Lysine acetylation in human NCI-H929 myeloma cells overexpressing KANSL2

NCI-H929 multiple myeloma cells overexpressing KANSL2 were compared with cells carrying an empty vector. KANSL2 is a subunit of the NSL complex, which partners with the acetyltransferase KAT8 to acetylate histones and other proteins. Acetyl-lysine peptides were enriched with an antibody and quantified by isobaric-tag mass spectrometry.

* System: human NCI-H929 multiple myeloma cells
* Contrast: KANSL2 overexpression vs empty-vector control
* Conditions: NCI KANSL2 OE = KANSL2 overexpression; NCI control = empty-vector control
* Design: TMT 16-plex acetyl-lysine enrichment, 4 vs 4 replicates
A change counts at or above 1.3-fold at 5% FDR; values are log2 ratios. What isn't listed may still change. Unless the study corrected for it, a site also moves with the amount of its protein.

Of 12873 acetylation sites compared, 3 were higher and 11 lower in “NCI KANSL2 OE” than in “NCI control”.

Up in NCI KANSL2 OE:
HMGCR K666 [P04035]: +1.2, 4/4 agree, q=0.03; KIF5B K726 [P33176]: +0.7, 4/4 agree, q=0.03; NPAT K429 [Q14207]: +0.7, 4/4 agree, q=0.03.

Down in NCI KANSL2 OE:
ME2 K240 [P23368]: -1.5, 4/4 agree, q=0.03; MCRS1 K32 [Q96EZ8]: -1.3, 4/4 agree, q=0.03; MCRS1 K94 [Q96EZ8]: -1.2, 4/4 agree, q=0.03; INO80D K539 [Q53TQ3]: -1.1, 4/4 agree, q=0.009; H2AJ K125 [Q9BTM1]: -0.9, 4/4 agree, q=0.03; NFRKB K1083 [Q6P4R8]: -0.8, 4/4 agree, q=0.03; HMGN5 K95 [P82970]: -0.8, 4/4 agree, q=0.03; IDH2 K272 [P48735]: -0.8, 4/4 agree, q=0.04; RRBP1 K270 [Q9P2E9]: -0.7, 4/4 agree, q=0.03; PRDX1 K197 [Q06830]: -0.7, 4/4 agree, q=0.04; PGK1 K275 [P00558]: -0.6, 4/4 agree, q=0.03.

Few sites pass the significance test. Several lower sites lie on INO80 chromatin-remodelling complex subunits (MCRS1, INO80D, NFRKB), and MCRS1 is also shared with the NSL complex. The rise at HMGCR K666 may partly reflect more HMGCR protein, because site levels are not corrected for protein abundance.